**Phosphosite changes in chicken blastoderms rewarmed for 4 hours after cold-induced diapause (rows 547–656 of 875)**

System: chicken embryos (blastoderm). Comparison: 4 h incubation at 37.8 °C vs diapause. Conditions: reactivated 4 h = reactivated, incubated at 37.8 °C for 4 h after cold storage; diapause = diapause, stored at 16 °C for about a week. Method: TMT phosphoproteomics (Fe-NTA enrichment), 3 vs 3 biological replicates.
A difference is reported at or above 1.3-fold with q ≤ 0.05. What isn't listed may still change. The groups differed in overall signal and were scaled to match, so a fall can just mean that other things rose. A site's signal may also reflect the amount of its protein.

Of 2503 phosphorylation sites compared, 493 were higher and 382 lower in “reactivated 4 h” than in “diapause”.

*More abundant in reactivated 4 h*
* ZC3H3 S455 Uncharacterized protein [A0A1D5PFM1]; 1.5×, 3/3 agree
* MCM4 S84+S85 DNA helicase [E1C2U4]; 1.5×, 3/3 agree
* PDS5B S1281 Sister chromatid cohesion protein PDS5 homolog B [Q5F3U9]; 1.5×, 3/3 agree
* MAP1B S1260 Microtubule associated protein 1B [E1C1Q2]; 1.5×, 3/3 agree
* RCJMB04_30f20 T263 Bromo domain-containing protein [Q5ZI47]; 1.5×, 3/3 agree
* DGCR8 S379 DGCR8 microprocessor complex subunit [A0A1D5PPX8]; 1.5×, 3/3 agree
* PRRC2C S1093 Proline rich coiled-coil 2C [A0A3Q2U5P0]; 1.5×, 3/3 agree
* SPEN S1401 Spen family transcriptional repressor [A0A1D5P140]; 1.5×, 3/3 agree
* PCASP1 S772 MALT1 paracaspase [A0A3Q3AYY3]; 1.5×, 3/3 agree
* WAPL S77 WAPL domain-containing protein [A0A3Q2U7Y6]; 1.5×, 3/3 agree
* CDC20 S113 WD_REPEATS_REGION domain-containing protein [Q5ZI36]; 1.5×, 3/3 agree
* MAP4K4 S610 Mitogen-activated protein kinase kinase kinase kinase 4 [A0A1D5P0Y7]; 1.5×, 3/3 agree
* UBAP2L S635 Ubiquitin associated protein 2 like [A0A1D5P8V6]; 1.5×, 3/3 agree
* POGZ S367 Pogo transposable element derived with ZNF domain [A0A1D5PEI8]; 1.5×, 3/3 agree
* TOP2A S1460 DNA topoisomerase 2 [A0A1D5P9E6]; 1.5×, 3/3 agree
* BRD4 S767 Uncharacterized protein [A0A1D5NZQ0]; 1.5×, 3/3 agree
* LOC422151 S129 Uncharacterized protein [A0A3Q2UBB4]; 1.5×, 3/3 agree
* NPM1 S127 Nucleophosmin [P16039]; 1.5×, 3/3 agree
* RBM10 S720 Uncharacterized protein [A0A1D5PQ66]; 1.5×, 3/3 agree
* RecQ5 S761 RecQ5 helicase [D3KR67]; 1.5×, 3/3 agree
* MAP1B S1857 Microtubule associated protein 1B [E1C1Q2]; 1.5×, 3/3 agree
* PDLIM1 T178 PDZ and LIM domain 1 [A0A1D5NU14]; 1.5×, 3/3 agree
* V9GW36 S845+S848+S849 Alpha thalassemia/mental retardation syndrome; 1.5×, 3/3 agree
* XRN2 S498+S500 5'-3' exoribonuclease 2 [Q5ZIP4]; 1.5×, 3/3 agree
* FXR1 S626 Uncharacterized protein [Q5F3S6]; 1.5×, 3/3 agree
* PRRC2C S1974 Proline rich coiled-coil 2C [A0A3Q2U5P0]; 1.5×, 3/3 agree
* RCJMB04_20o8 S407 RRM domain-containing protein [Q5ZJ42]; 1.5×, 3/3 agree
* ZMYND8 S513 Zinc finger MYND-type containing 8 [F1NME8]; 1.5×, 3/3 agree
* TRIM33 S1070 Tripartite motif containing 33 [F1P5H8]; 1.5×, 3/3 agree
* TERF2 S325 Telomeric repeat-binding factor 2 [Q9PU53]; 1.5×, 3/3 agree
* EPB41L5 S437 Erythrocyte membrane protein band 4.1 like 5 [E1BWD5]; 1.5×, 3/3 agree
* DNAJC6 S569 Uncharacterized protein [F1NMI2]; 1.5×, 3/3 agree
* DEK S295+S297+S300+S301 SAP domain-containing protein [Q5F422]; 1.5×, 3/3 agree
* RPL7A T128 Large ribosomal subunit protein eL8 [P32429]; 1.5×, 3/3 agree
* RPL30 S10 Large ribosomal subunit protein eL30 [P67883]; 1.5×, 3/3 agree
* EIF5B S163 Tr-type G domain-containing protein [E1BVP1]; 1.5×, 3/3 agree
* SYAP1 T253 BSD domain-containing protein [F1NI13]; 1.5×, 3/3 agree
* OTUD4 S554 OTU deubiquitinase 4 [A0A1D5PFX4]; 1.5×, 3/3 agree
* DUT S11 dUTPase domain-containing protein [Q5ZKJ3]; 1.5×, 3/3 agree
* RPA1 S431 Replication protein A 70 kDa DNA-binding subunit [Q5ZJJ2]; 1.5×, 3/3 agree
* MAP1B S899+S902+S903 Microtubule associated protein 1B [E1C1Q2]; 1.5×, 3/3 agree
* E1BV10 S402 Chromosome alignment maintaining phosphoprotein 1; 1.5×, 3/3 agree
* PPIG S683 Peptidylprolyl isomerase G [E1C591]; 1.5×, 3/3 agree
* ZNF687 S293 Zinc finger protein 687 [A0A1D5PTU9]; 1.5×, 3/3 agree
* RCJMB04_5e11 S166+S173 TACC_C domain-containing protein [Q5ZLP9]; 1.4×, 3/3 agree
* TRIP12 S326 Thyroid hormone receptor interactor 12 [A0A1D5PFC0]; 1.4×, 3/3 agree
* RCJMB04_5e11 S489+S491 TACC_C domain-containing protein [Q5ZLP9]; 1.4×, 3/3 agree
* CKAP2 S70 Uncharacterized protein [F1P5B9]; 1.4×, 3/3 agree
* MAP7D2 S301+S303 MAP7 domain containing 2 [F1NKZ2]; 1.4×, 3/3 agree
* MERTK T618 Uncharacterized protein [A0A1D5PMV1]; 1.4×, 3/3 agree
* TMED8 S55 GOLD domain-containing protein [F7AKS0]; 1.4×, 3/3 agree
* BORA S15 Uncharacterized protein [Q5F3S1]; 1.4×, 3/3 agree
* PSIP1 S320+S322 Lens epithelium-derived growth factor [F1NXS9]; 1.4×, 3/3 agree
* RBM12B S299+S301 Uncharacterized protein [Q5ZHZ9]; 1.4×, 3/3 agree
* NMT1 S46 Glycylpeptide N-tetradecanoyltransferase [A0A1L1RKT0]; 1.4×, 3/3 agree

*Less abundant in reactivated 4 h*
* O57580 T608 High molecular mass nuclear antigen; 1.4×, 3/3 agree
* OGFR S25 Opioid growth factor receptor [F1NEX4]; 1.4×, 3/3 agree
* PLG S144 Plasminogen [F1NWX6]; 1.4×, 3/3 agree
* MAP1B S1823 Microtubule associated protein 1B [E1C1Q2]; 1.4×, 3/3 agree
* Pcdh8 S802 Paraxial protocadherin [A5Y5L6]; 1.4×, 3/3 agree
* MARCKSL1 S165 Uncharacterized protein [Q5ZKS0]; 1.4×, 3/3 agree
* TNKS1BP1 S391+S394+S399+S403 Tankyrase 1 binding protein 1 [A0A3Q2U400]; 1.4×, 3/3 agree
* SERPINA10 S398 Serpin family A member 10 [F1NPN3]; 1.4×, 3/3 agree
* FBLN1 S152 Fibulin-1 [O73775]; 1.4×, 3/3 agree
* GRIPAP1 S565 Uncharacterized protein [A0A3Q2UAF1]; 1.4×, 3/3 agree
* D0VX26 T57 Mitochondrial cytochrome c1, heme protein; 1.4×, 3/3 agree
* ARHGAP1 S254 Rho GTPase activating protein 1 [A0A1D5PN07]; 1.4×, 3/3 agree
* TICRR T1282 Treslin_N domain-containing protein [E1BU88]; 1.4×, 3/3 agree
* PATL1 S175+S176 PAT1 homolog 1, processing body mRNA decay factor [A0A1D5PJZ8]; 1.4×, 3/3 agree
* MAPT S413+S417 Microtubule-associated protein [A0A1D5NUN8]; 1.4×, 3/3 agree
* RCJMB04_5e11 S74 TACC_C domain-containing protein [Q5ZLP9]; 1.4×, 3/3 agree
* RBM3 S165 RRM domain-containing protein [A0A3Q3AZJ6]; 1.4×, 3/3 agree
* AKAP12 T1231 A-kinase anchoring protein 12 [A0A1D5PLE4]; 1.4×, 3/3 agree
* PACSIN3 S356 PACSIN 3 [Q1G1I6]; 1.4×, 3/3 agree
* ALMS1 S693 Uncharacterized protein [A0A3Q3A6T8]; 1.4×, 3/3 agree
* SLC9A3R1 S264 Na(+)/H(+) exchange regulatory cofactor NHE-RF [F1NK29]; 1.4×, 3/3 agree
* VTG2 S1208+S1210+S1211 Vitellogenin-2 [F1NFL6]; 1.4×, 3/3 agree
* MCM4 S52 DNA helicase [E1C2U4]; 1.4×, 3/3 agree
* CENPR S33 Centromere protein R [Q1T763]; 1.4×, 3/3 agree
* BUD13 S242+S246 BUD13 homolog [F1NPB3]; 1.4×, 3/3 agree
* ICE1 S703 Uncharacterized protein [A0A3Q2U156]; 1.4×, 3/3 agree
* HN1 S91 Hematological and neurological expressed 1 [A0A1L1RUW4]; 1.4×, 3/3 agree
* ANLN S91 Anillin actin binding protein [A0A1D5P894]; 1.4×, 3/3 agree
* KDM8 S158 Lysine demethylase 8 [F1NW34]; 1.4×, 3/3 agree
* DDX39B T172 Spliceosome RNA helicase DDX39B [Q5ZHZ0]; 1.4×, 3/3 agree
* RAB11B S190 Uncharacterized protein [Q5F3R8]; 1.4×, 3/3 agree
* MEA1 S100 Male-enhanced antigen 1 [A0A1D5PZX0]; 1.4×, 3/3 agree
* XRN2 S439 5'-3' exoribonuclease 2 [Q5ZIP4]; 1.4×, 3/3 agree
* P02752 S212+S213+S214 Riboflavin-binding protein; 1.4×, 3/3 agree
* NOGO T335 Reticulon [Q5MAJ0]; 1.4×, 3/3 agree
* CENPR S21 Centromere protein R [Q1T763]; 1.3×, 3/3 agree
* PI4K2A S37+S41 PI3K/PI4K domain-containing protein [F1NCQ1]; 1.3×, 3/3 agree
* WNK1 S51+S56 WNK lysine deficient protein kinase 1 [A0A3Q3A8W8]; 1.3×, 3/3 agree
* LEO1 S649 Uncharacterized protein [A0A1D5PHE8]; 1.3×, 3/3 agree
* TNRC6B T612+S614 Trinucleotide repeat containing adaptor 6B [E1BQG1]; 1.3×, 3/3 agree
* BRCA1 S246 Uncharacterized protein [A0A3Q2TYI7]; 1.3×, 3/3 agree
* MAPT T279+S283 Microtubule-associated protein [A0A1D5NUN8]; 1.3×, 3/3 agree
* DDA1 S159 DET1- and DDB1-associated protein 1 [A0A3Q2UCP7]; 1.3×, 3/3 agree
* CRTC1 T149 CREB regulated transcription coactivator 1 [A0A1D5PY22]; 1.3×, 3/3 agree
* EIF4EBP1 T47 Eukaryotic translation initiation factor 4E binding protein 1 [E1C115]; 1.3×, 3/3 agree
* TCOF1 T829 LisH domain-containing protein [F1NRG3]; 1.3×, 3/3 agree
* SON T372 Uncharacterized protein [A0A3Q2TXG3]; 1.3×, 3/3 agree
* E1C0J8 S541 Ess-2 splicing factor homolog; 1.3×, 3/3 agree
* REQ S142 Zinc finger protein ubi-d4 [P58268]; 1.3×, 3/3 agree
* CSTF3 S692 Suf domain-containing protein [Q5F4A0]; 1.3×, 3/3 agree
* RIF1 S1353 Telomere-associated protein RIF1 [E1C2U2]; 1.3×, 3/3 agree
* JC7 S230 JC7 [Q76MF7]; 1.3×, 3/3 agree
* CFH S713 Uncharacterized protein [E1C7P4]; 1.3×, 3/3 agree
* ARGLU1 S80 Arginine and glutamate-rich protein 1 [Q5ZL35]; 1.3×, 3/3 agree
* MARCKS T115 Myristoylated alanine-rich C-kinase substrate [A0A1D5PDE6]; 1.3×, 3/3 agree